Title: MORF1, Multiple organellar RNA editing factor 1, mitochondrial, Arabidopsis thaliana [O49429]

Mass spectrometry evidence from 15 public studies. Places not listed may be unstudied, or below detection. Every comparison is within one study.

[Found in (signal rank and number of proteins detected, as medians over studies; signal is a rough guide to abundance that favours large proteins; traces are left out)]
mature pollen — #590 of 3700 (1 study)
cultured cells — #1000 of 4700 (2 studies, 720 to 1300)
cell suspension culture — #1500 of 4800 (1 study)
whole plant — #3100 of 8500 (2 studies, 1900 to 4400)
seedling — #2900 of 6200 (4 studies, 2700 to 3300)
root — #3200 of 5700 (2 studies, 1800 to 4600)

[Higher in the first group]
150 mM NaCl for 2 days vs untreated, in Col-0 [seedlings of Arabidopsis thaliana Col-0]: 2.4x (n=3)
lon1-1 mutant vs wild type Col-0 [8-day-old dark-grown seedlings of Arabidopsis thaliana]: 4.1x (n=3)

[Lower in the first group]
carbon starvation vs control with carbon [Arabidopsis thaliana Col-0 plants]: 9.6x (n=4)
nitrogen starvation vs control with nitrogen [Arabidopsis thaliana Col-0 plants]: 2.1x (n=4)
nitrogen starvation vs control with nitrogen, in atg5 knockout [Arabidopsis thaliana plants]: 7.7x (n=4)
nitrogen starvation vs control with nitrogen, in atg7 knockout [Arabidopsis thaliana plants]: 9x (n=4)
nitrogen starvation vs control with nitrogen, in atg8 nine-gene mutant [Arabidopsis thaliana plants]: 2.4x (n=4)

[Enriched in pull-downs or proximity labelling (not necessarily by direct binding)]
mtIF3-HA pull-down vs wild-type control pull-down [anti-HA pull-downs from mitochondria purified from Arabidopsis thaliana]: 11x (n=2)
GFP-AGO1 pull-down vs Col-0 (no GFP) control pull-down, both after 1 h at 37°C [anti-GFP pull-downs from Arabidopsis thaliana seedlings]: 7.7x (n=4)